ASNA1 arsA arsenite transporter, ATP-binding, homolog 1 (bacterial), Homo sapiens [A0A087WXS7]

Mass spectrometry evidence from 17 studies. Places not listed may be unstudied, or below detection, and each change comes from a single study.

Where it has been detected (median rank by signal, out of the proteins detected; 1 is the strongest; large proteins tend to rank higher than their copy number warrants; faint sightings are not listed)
  ReN-derived astrocytes  #450 of 2300 (1 study)
  olfactory neuroepithelial cells  #520 of 2900 (1 study)
  brain microvascular endothelial cells  #900 of 4400 (2 studies, 860 to 940)
  osteosarcoma cells  #1200 of 7100 (1 study)
  HGEK-16 gingival keratinocytes (Homo sapiens with Aggregatibacter actinomycetemcomitans)  #900 of 3300 (1 study)
  osteoblasts  #1300 of 7100 (1 study)
  iPSC-derived microglia  #1300 of 6500 (1 study)
  HGEK-16 gingival keratinocytes (Homo sapiens with Aggregatibacter aphrophilus with Aggregatibacter actinomycetemcomitans)  #970 of 3300 (1 study)
  LM2 cells  #1500 of 7400 (1 study)
  iris  #940 of 2800 (1 study)
  HGEK-16 gingival keratinocytes (Homo sapiens with Aggregatibacter aphrophilus)  #1000 of 3300 (1 study)
  retina  #880 of 2100 (1 study)
  HGEK-16 gingival keratinocytes  #1100 of 3100 (1 study)
  kidney tubular epithelial cells  #1900 of 9200 (1 study)
  JSQ-3 cells  #1200 of 3300 (1 study)
  SCC61 cells  #1200 of 3300 (1 study)
  GSC456 glioblastoma stem cells  #2000 of 7000 (1 study)
  NALM-6 cells  #2400 of 8100 (1 study)
  giant cell tumor of bone cells  #2300 of 7000 (1 study)
  HepaRG cells  #1300 of 2200 (1 study)
  SQ20B cells  #1600 of 3200 (1 study)
  bone marrow mesenchymal stem cells  #2500 of 7100 (1 study)

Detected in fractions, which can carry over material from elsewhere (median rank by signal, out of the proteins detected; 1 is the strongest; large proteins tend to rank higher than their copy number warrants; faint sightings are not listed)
  Man-13 embryonic stem cells, culture medium  #670 of 2300 (1 study)

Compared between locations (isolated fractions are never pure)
  nucleus vs cytosol, resting cells — Homo sapiens CD4+ T cells — 3.2-fold lower (n=3)
  membrane/organelle fraction vs cytosol, resting cells — Homo sapiens CD4+ T cells — 1.9-fold lower (n=3)